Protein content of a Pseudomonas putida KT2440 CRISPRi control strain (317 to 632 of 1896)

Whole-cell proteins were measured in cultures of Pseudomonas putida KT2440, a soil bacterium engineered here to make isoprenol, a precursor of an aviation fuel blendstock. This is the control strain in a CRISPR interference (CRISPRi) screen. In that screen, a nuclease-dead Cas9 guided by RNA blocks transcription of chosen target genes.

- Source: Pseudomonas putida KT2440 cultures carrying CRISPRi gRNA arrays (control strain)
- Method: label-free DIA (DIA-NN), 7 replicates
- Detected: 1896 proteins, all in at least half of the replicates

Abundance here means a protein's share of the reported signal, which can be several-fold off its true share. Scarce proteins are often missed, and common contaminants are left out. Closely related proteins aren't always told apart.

rank	symbol	name	amount (ppm)
317	gntP	Gluconate transporter	640
318	lepA	Elongation factor 4	640
319	tyrS	Tyrosine--tRNA ligase	630
320	hpf	Ribosome hibernation promoting factor	630
321	minD	Site-determining protein	630
322	PP_1157	Acetolactate synthase, catabolic, putative	630
323	trpD	Anthranilate phosphoribosyltransferase	620
324	tufA	Elongation factor Tu-A	620
325	gltD	Glutamate synthase, small subunit	620
326	PP_1635	DNA-binding response regulator	610
327	ppiC-2	Peptidyl-prolyl cis-trans isomerase C	610
328	accA	Acetyl-coenzyme A carboxylase carboxyl transferase subunit alpha	610
329	PP_0545	Aldehyde dehydrogenase family protein	610
330	PP_4486	Basic amino acid ABC transporter, periplasmic basic amino acid-binding protein	610
331	secY	Protein translocase subunit SecY	600
332	accD	Acetyl-coenzyme A carboxylase carboxyl transferase subunit beta	600
333	PP_1776	Mannose-6-phosphate isomerase/mannose-1-phosphate guanylyltransferase	590
334	pqqC	Pyrroloquinoline-quinone synthase	590
335	PP_4178	Dienelactone hydrolase family protein	590
336	hisG	ATP phosphoribosyltransferase	590
337	clpP	ATP-dependent Clp protease proteolytic subunit	580
338	PP_3578	Phosphoglucomutase, alpha-D-glucose phosphate-specific	580
339	argB	Acetylglutamate kinase	580
340	serC	Phosphoserine aminotransferase	580
341	PP_1081	Glutaredoxin	570
342	hisC	Histidinol-phosphate aminotransferase	570
343	accB	Acetyl-CoA carboxylase, biotin carboxyl carrier protein	570
344	hemL	Glutamate-1-semialdehyde 2,1-aminomutase	570
345	rdgC	Recombination-associated protein RdgC	570
346	mcpS	Methyl-accepting chemotaxis protein McpS	560
347	hslO	33 kDa chaperonin	560
348	PP_2131	ABC transporter, ATP-binding protein	560
349	PP_5118	Thiosulfate sulfurtransferase, putative	560
350	fruB	Phosphotransferase system, fructose-specific EI/HPr/EIIA components	560
351	PP_2336	Aconitate hydratase, putative	550
352	PP_0753	Lipoprotein, putative	550
353	purT	Formate-dependent phosphoribosylglycinamide formyltransferase	550
354	gpmI	2,3-bisphosphoglycerate-independent phosphoglycerate mutase	550
355	braC	Branched-chain amino acid ABC transporter, periplasmic amino acid-binding protein	540
356	argC1	N-acetyl-gamma-glutamyl-phosphate reductase 1	540
357	ispG	4-hydroxy-3-methylbut-2-en-1-yl diphosphate synthase (flavodoxin)	540
358	mutS	DNA mismatch repair protein MutS	540
359	ppk	Polyphosphate kinase	540
360	ychF	Ribosome-binding ATPase YchF	530
361	gcvT-1	Aminomethyltransferase	530
362	cysB	Transcriptional regulator CysB	520
363	ribBA-1	3,4-dihydroxy-2-butanone 4-phosphate synthase	520
364	cyoB	Cytochrome o ubiquinol oxidase, subunit I	520
365	rpmD	Large ribosomal subunit protein uL30	510
366	PP_2233	Hydrolase, isochorismatase family	510
367	der	GTPase Der	510
368	PP_2335	Citrate synthase	510
369	PP_0763	Medium-chain-fatty-acid CoA ligase	510
370	tolC	Agglutination protein	510
371	cyoA	Cytochrome o ubiquinol oxidase, subunit II	510
372	fabA	3-hydroxydecanoyl-[acyl-carrier-protein] dehydratase	500
373	rpmG	Large ribosomal subunit protein bL33	500
374	PP_2688	Circularly permuted ATP-grasp type 2 domain-containing protein	500
375	gatA	Glutamyl-tRNA(Gln) amidotransferase subunit A	500
376	atpC	ATP synthase epsilon chain	500
377	rmlA	Glucose-1-phosphate thymidylyltransferase	500
378	fklB-1	Peptidyl-prolyl cis-trans isomerase	490
379	infA	Translation initiation factor IF-1	490
380	PP_0368	Acyl-CoA dehydrogenase family protein	490
381	yidC	Membrane protein insertase YidC	480
382	gdhA	Glutamate dehydrogenase	480
383	ahpC	Alkyl hydroperoxide reductase, C subunit	480
384	PP_4975	Long-chain acyl-CoA thioester hydrolase family protein	480
385	PP_1588	Aminotransferase, class I	480
386	glmM	Phosphoglucosamine mutase	480
387	hom	Homoserine dehydrogenase	480
388	rpe	Ribulose-phosphate 3-epimerase	480
389	PP_4545	3-oxoacyl-(Acyl-carrier-protein) synthase III, putative	480
390	purD	Phosphoribosylamine--glycine ligase	480
391	arcC	Carbamate kinase	480
392	katG	Catalase-peroxidase	470
393	PP_5234	Nitrogen regulatory protein P-II	470
394	PP_0282	Amino acid ABC transporter, periplasmic amino acid-binding protein	460
395	acnA	Aconitate hydratase	460
396	glk	Glucokinase	460
397	pheS	Phenylalanine--tRNA ligase alpha subunit	460
398	PP_0864	Ornithine decarboxylase, putative	460
399	PP_0287	AsmA domain-containing protein	460
400	hemB-1	Delta-aminolevulinic acid dehydratase	460
401	algY	Alginate biosynthesis negative regulator, serine protease AlgY	450
402	phoP	Transcriptional regulatory protein PhoP	450
403	argJ	Arginine biosynthesis bifunctional protein ArgJ	450
404	ftsZ	Cell division protein FtsZ	450
405	ptsP	Phosphoenolpyruvate-protein phosphotransferase PtsP	450
406	prpB	2-methylisocitrate lyase	440
407	fadB	Fatty acid oxidation complex subunit alpha	440
408	chrR	Quinone reductase	440
409	trxB	Thioredoxin reductase	440
410	slyD	Peptidyl-prolyl cis-trans isomerase	440
411	hscA	Chaperone protein HscA homolog	430
412	PP_0541	Acetyltransferase, GNAT family	430
413	hpd	4-hydroxyphenylpyruvate dioxygenase	420
414	lysA-2	Diaminopimelate decarboxylase	420
415	PP_2648	Universal stress protein family	420
416	cysS	Cysteine--tRNA ligase	420
417	PP_0482	Ferroxidase	420
418	PP_0168	Surface adhesion protein, putative	420
419	hemY	HemY protein	420
420	metZ	O-succinylhomoserine sulfhydrylase	420
421	fleQ	Transcriptional regulator FleQ	420
422	ttg2D	Toluene-tolerance protein	410
423	hslV	ATP-dependent protease subunit HslV	410
424	lsfA	Antioxidant protein LsfA	410
425	aroF-1	Phospho-2-dehydro-3-deoxyheptonate aldolase	410
426	PP_4798	Membrane-bound lytic murein transglycosylase, putative	410
427	folD2	Bifunctional protein FolD 2	410
428	gatB	Aspartyl/glutamyl-tRNA(Asn/Gln) amidotransferase subunit B	410
429	galU	UTP--glucose-1-phosphate uridylyltransferase	410
430	bamD	Outer membrane protein assembly factor BamD	410
431	PP_1780	Mannosyltransferase, putative	410
432	PP_1872	Aminotransferase, class I	410
433	PP_5058	Carboxyl-terminal protease	400
434	glcB	Malate synthase G	400
435	PP_4944	Carbamoyltransferase, NodU family	390
436	PP_0868	Glycine betaine/carnitine/choline ABC transporter, ATP-binding protein, putative	390
437	ispB	Octylprenyl diphosphate synthase	390
438	PP_0395	Type IV piliation protein	390
439	pyrE	Orotate phosphoribosyltransferase	390
440	amn	AMP nucleosidase	390
441	pyrD	Dihydroorotate dehydrogenase (quinone)	390
442	PP_1993	Motility protein fimV	380
443	aroB	3-dehydroquinate synthase	380
444	PP_0258	LysM domain protein	380
445	PP_2936	ABC transporter, ATP-binding protein	380
446	rsfS	Ribosomal silencing factor RsfS	380
447	atpH	ATP synthase subunit delta	380
448	ffh	Signal recognition particle protein	380
449	ftsY	Signal recognition particle receptor FtsY	380
450	PP_4506	Nitroreductase family protein	380
451	cmk	Cytidylate kinase	380
452	proC-2	Pyrroline-5-carboxylate reductase	380
453	PP_4841	Branched-chain amino acid ABC transporter, periplasmic amino acid-binding protein, putative	370
454	PP_0396	UPF0229 protein PP_0396	370
455	dksA	RNA polymerase-binding transcription factor DksA	370
456	PP_0953	ABC transporter, ATP-binding protein, putative	370
457	potF-1	Putrescine ABC transporter, periplasmic putrescine-binding protein	370
458	aroC	Chorismate synthase	360
459	PP_3693	Transcriptional regulator MvaT, P16 subunit, putative	360
460	fabD	Malonyl CoA-acyl carrier protein transacylase	360
461	hrpA	ATP-dependent helicase HrpA	360
462	purU-2	Formyltetrahydrofolate deformylase	360
463	ttgA	Probable efflux pump periplasmic linker TtgA	360
464	PP_5077	SPOR domain-containing protein	360
465	PP_0188	Uroporphyrin-III C-methyltransferase, putative	350
466	cbpA	Curved DNA-binding protein	350
467	rpmI	Large ribosomal subunit protein bL35	350
468	purE	N5-carboxyaminoimidazole ribonucleotide mutase	350
469	PP_0913	Imelysin-like domain-containing protein	350
470	pheA	Chorismate mutase/prephenate dehydratase	350
471	PP_1261	D-isomer specific 2-hydroxyacid dehydrogenase family protein	350
472	PP_5183	Glutamine synthetase, putative	350
473	ohr	Organic hydroperoxide resistance protein	350
474	mqo2	Probable malate:quinone oxidoreductase 2	350
475	PP_5187	Thiamine triphosphatase	350
476	PP_0017	Transcriptional regulator MvaT, P16 subunit, putative	340
477	mfd	Transcription-repair-coupling factor	340
478	PP_0766	DUF1329 domain-containing protein	340
479	nuoB	NADH-quinone oxidoreductase subunit B	340
480	gcvP1	Glycine dehydrogenase (decarboxylating) 1	340
481	PP_4305	Periplasmic thiosulfate-binding protein	340
482	PP_2099	DUF469 domain-containing protein	340
483	xpt	Xanthine phosphoribosyltransferase	340
484	PP_1309	Z-ring associated protein G	340
485	PP_4379	3-oxoacyl-(Acyl-carrier-protein) synthase III	330
486	topA	DNA topoisomerase 1	330
487	polA	DNA polymerase I	330
488	dxs	1-deoxy-D-xylulose-5-phosphate synthase	330
489	ftsH	ATP-dependent zinc metalloprotease FtsH	320
490	PP_0564	DUF2333 family protein	320
491	qor-1	Quinone oxidoreductase	320
492	PP_1791	Aldolase/synthase, putative	320
493	petA	Ubiquinol-cytochrome c reductase iron-sulfur subunit	320
494	PP_4787	PhoH family protein	320
495	yajC	Preprotein translocase, YajC subunit	320
496	hflX	GTPase HflX	320
497	PP_4802	UPF0250 protein PP_4802	320
498	metH	5-methyltetrahydrofolate--homocysteine methyltransferase	310
499	putA	Bifunctional protein PutA	310
500	hldE	Bifunctional protein HldE	310
501	glmS	Glutamine--fructose-6-phosphate aminotransferase [isomerizing]	310
502	era	GTPase Era	310
503	PP_4517	YecA family protein	310
504	proB	Glutamate 5-kinase	310
505	uvrD	DNA helicase	310
506	upp	Uracil phosphoribosyltransferase	310
507	dnaA	Chromosomal replication initiator protein DnaA	310
508	coaBC	Phosphopantothenoylcysteine decarboxylase/phosphopantothenate--cysteine ligase	310
509	PP_2687	DUF403 domain-containing protein	300
510	PP_5024	Amino acid ABC transporter, periplasmic amino acid-binding protein	300
511	ddlB	D-alanine--D-alanine ligase B	300
512	trx-1	Thioredoxin	300
513	PP_1502	OmpA family protein	300
514	PP_3904	Uncharacterized protein	300
515	petC	Ubiquinol--cytochrome c reductase, cytochrome c1	300
516	PP_5201	UPF0149 protein PP_5201	300
517	cheA	Histidine kinase	300
518	gpsA	Glycerol-3-phosphate dehydrogenase [NAD(P)+]	300
519	map	Methionine aminopeptidase	300
520	PP_3099	Uricase/urate oxidase	300
521	PP_0773	OmpA family protein	290
522	PP_0750	Aminopeptidase	290
523	speA	Biosynthetic arginine decarboxylase	290
524	PP_1314	Oxidoreductase, aldo/keto reductase family	290
525	PP_2907	DNA-binding response regulator	290
526	potG	Polyamine-transporting ATPase	290
527	xanA	Phosphomannomutase	290
528	cobW	Cobalamin biosynthesis protein CobW	290
529	ubiE	Ubiquinone/menaquinone biosynthesis C-methyltransferase UbiE	290
530	prfC	Peptide chain release factor 3	290
531	PP_3611	Uncharacterized protein	290
532	PP_0837	Regulator of flagellation	290
533	PP_4696	Nitrogen regulation protein NR(I)	290
534	fliD	Flagellar hook-associated protein 2	280
535	argF	Ornithine carbamoyltransferase	280
536	glmU	Bifunctional protein GlmU	280
537	rbfA	Ribosome-binding factor A	280
538	PP_5395	N(4)-bis(aminopropyl)spermidine synthase C-terminal domain-containing protein	280
539	uvrA	UvrABC system protein A	280
540	PP_1787	Tetratricopeptide repeat protein	280
541	thiG	Thiazole synthase	280
542	trpG	Anthranilate synthase, component II	280
543	gor	Glutathione reductase	280
544	PP_3316	Chaperone-associated ATPase, putative	280
545	PP_0018	TIGR04255 family protein	280
546	cheB1	Protein-glutamate methylesterase/protein-glutamine glutaminase of group 1 operon	280
547	spoT	Guanosine-3',5'-bis(Diphosphate) 3'-pyrophosphohydrolase	280
548	PP_1876	ATP/GTP-binding protein of the AAA+ family	280
549	murF	UDP-N-acetylmuramoyl-tripeptide--D-alanyl-D-alanine ligase	280
550	proA	Gamma-glutamyl phosphate reductase	270
551	opgG	Glucans biosynthesis protein G	270
552	nuoI	NADH-quinone oxidoreductase subunit I	270
553	PP_3765	Transcriptional regulator MvaT, P16 subunit, putative	270
554	gshB	Glutathione synthetase	270
555	PP_4283	Transcriptional regulator, GntR family	270
556	PP_0227	Cysteine ABC transporter, periplasmic cysteine-binding protein, putative	270
557	PP_0855	Ancillary SecYEG translocon subunit	270
558	ompR-1	DNA-binding response regulator OmpR	270
559	PP_0245	S1 RNA binding domain protein	270
560	phnA	PhnA protein	270
561	metY	O-acetylhomoserine sulfhydrylase	270
562	PP_3496	Endoribonuclease L-PSP	270
563	sdhC	Succinate dehydrogenase, cytochrome b556 subunit	270
564	PP_5309	Transcriptional regulator, LysR family	260
565	glnE	Bifunctional glutamine synthetase adenylyltransferase/adenylyl-removing enzyme	260
566	PP_4981	UPF0312 protein PP_4981	260
567	PP_2084	Putative 4-hydroxy-4-methyl-2-oxoglutarate aldolase	260
568	rpoZ	DNA-directed RNA polymerase subunit omega	260
569	gshA	Glutamate--cysteine ligase	260
570	PP_1121	OmpA family protein	260
571	PP_2105	DUF883 domain-containing protein	260
572	PP_4898	tRNA threonylcarbamoyladenosine biosynthesis protein TsaE	260
573	tpiA	Triosephosphate isomerase	260
574	PP_5295	YicC family protein	260
575	rlmL	Ribosomal RNA large subunit methyltransferase K/L	260
576	anr	Transcriptional regulator Anr	250
577	crc	Catabolite repression control protein	250
578	PP_2152	Glycerophosphoryl diester phosphodiesterase, putative	250
579	parB	Probable chromosome-partitioning protein ParB	250
580	PP_0885	Dipeptide ABC transporter, periplasmic peptide-binding protein	250
581	murC	UDP-N-acetylmuramate--L-alanine ligase	250
582	acdA	Acyl-CoA dehydrogenase	250
583	PP_3620	Cofactor of beta-methylthiolation of ribosomal protein S12	250
584	gcvH2	Glycine cleavage system H protein 2	250
585	PP_4448	Helicase HerA central domain-containing protein	250
586	fadD	Long-chain-fatty-acid-CoA ligase	250
587	phaJ1	Enoyl-CoA hydratase, R-specific	250
588	PP_3738	Transcriptional regulator VanR, putative	240
589	PP_5007	Polyhydroxyalkanoate granule-associated protein GA2	240
590	purK	N5-carboxyaminoimidazole ribonucleotide synthase	240
591	rmlD	dTDP-4-dehydrorhamnose reductase	240
592	sdhD	Succinate dehydrogenase, hydrophobic membrane anchor protein	240
593	ssb	Single-stranded DNA-binding protein	240
594	nusB	Transcription antitermination protein NusB	240
595	mnmA	tRNA-specific 2-thiouridylase MnmA	240
596	ppx	Exopolyphosphatase	240
597	cysH	Phosphoadenosine phosphosulfate reductase	240
598	pyrR	Transcriptional regulator PyrR	240
599	tldD	TldD protein	240
600	PP_0127	Thiol:disulfide interchange protein	240
601	gltR-2	DNA-binding response regulator GltR	240
602	PP_4789	Metal ion transporter, putative	240
603	ntrB	Histidine kinase	240
604	hemF	Oxygen-dependent coproporphyrinogen-III oxidase	240
605	rsmI	Ribosomal RNA small subunit methyltransferase I	240
606	pyrH	Uridylate kinase	240
607	aruG	Arginine N-succinyltransferase	240
608	PP_2791	Aminoglycoside phosphotransferase	230
609	PP_0870	Glycine betaine/carnitine/choline ABC transporter, periplasmic binding protein, putative	230
610	lepB	Signal peptidase I	230
611	mpl	UDP-N-acetylmuramate:L-alanyl-gamma-D-glutamyl-meso-diaminopimelate ligase	230
612	murE	UDP-N-acetylmuramoyl-L-alanyl-D-glutamate--2,6-diaminopimelate ligase	230
613	fabF	3-oxoacyl-[acyl-carrier-protein] synthase 2	230
614	PP_1826	Hydrolase, isochorismatase family	230
615	cysG	Siroheme synthase	230
616	PP_5184	Glutamine synthetase, putative	230
617	PP_4104	Glutathione S-transferase family protein	230
618	folE1	GTP cyclohydrolase 1 1	230
619	PP_4720	RNA binding protein	230
620	uvrB	UvrABC system protein B	230
621	PP_3431	ThiJ/PfpI family protein	230
622	cheZ	Protein phosphatase CheZ	220
623	PP_5156	DUF4399 domain-containing protein	220
624	PP_5311	Signal transduction protein	220
625	glpK	Glycerol kinase	220
626	iscU	Iron-sulfur cluster assembly scaffold protein IscU	220
627	PP_4620	Fumarylacetoacetase	220
628	PP_1423	tRNA-modifying protein YgfZ	220
629	PP_0725	TPR domain protein	220
630	codA	Cytosine deaminase	220
631	pepP	Aminopeptidase P II	220
632	PP_3019	Carbon-nitrogen hydrolase family protein	220